Dual specificity testis-specific protein kinase 2 (Tesk2) in Mus musculus

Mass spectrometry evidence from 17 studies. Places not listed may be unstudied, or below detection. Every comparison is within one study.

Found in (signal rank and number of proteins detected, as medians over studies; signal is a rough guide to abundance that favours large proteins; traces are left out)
• nucleus pulposus | no. 520 of 4300 (1 study)
• oocytes | no. 1700 of 3700 (1 study)
• subcutaneous adipose tissue | no. 3500 of 8700 (1 study)
• full-grown oocytes | no. 2800 of 4200 (1 study)
• mast cells | no. 3500 of 6600 (1 study)
• pelvis | no. 3500 of 6100 (1 study)
• blood myeloid cells | no. 3600 of 6000 (1 study)
• MII oocytes | no. 3400 of 5200 (2 studies, 3200 to 3600)
• visceral adipose tissue | no. 4600 of 8700 (1 study)
• sciatic nerve | no. 4500 of 7100 (2 studies, 4300 to 4600)
• intestinal epithelial cells | no. 4800 of 7300 (1 study)
• liver | no. 6500 of 11000 (1 study)
• kidney | no. 6900 of 11000 (1 study)

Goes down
• wild-type C. rodentium-attached cells (6 dpi) vs uninfected — EpCAM+ colonic epithelial cells sorted from distal colon of C57BL/6 mice — 2.1-fold (n=3)
• CRM12 C. rodentium-attached cells (6 dpi) vs uninfected — EpCAM+ colonic epithelial cells sorted from distal colon of C57BL/6 mice — 1.8-fold (n=3)
• wild-type Citrobacter rodentium infection vs uninfected — intestinal epithelial cells isolated from the colon of mice — 2-fold (n=2)
• 4F mini-oocytes (day 21) vs in vivo fully grown oocytes — oocyte-like cells (mini-oocytes) induced in culture from mouse embryonic stem cells vs fully grown oocytes collected from ovaries of mice — 7.6-fold (n=3)
• 8F mini-oocytes (day 21) vs in vivo fully grown oocytes — oocyte-like cells (mini-oocytes) induced in culture from mouse embryonic stem cells vs fully grown oocytes collected from ovaries of mice — 14-fold (n=3)
• 14-week-old vs 4-week-old females — sciatic nerve of C57BL/6J mice — 1.6-fold (n=3)

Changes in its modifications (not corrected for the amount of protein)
• S367 phosphorylation (Q8VCT9): HBSS starvation (1 h) vs fed DMEM, in ULK1-re-expressing cells — ULK1/ULK2 double knockout mouse embryonic fibroblasts — 1.5-fold higher (n=5)
• S369 phosphorylation (Q8VCT9): 72 h of epiblast-like cell induction vs untreated — mouse embryonic stem cells (E14TG2a) differentiated towards epiblast-like cells — quantified only in 0 min (n=4)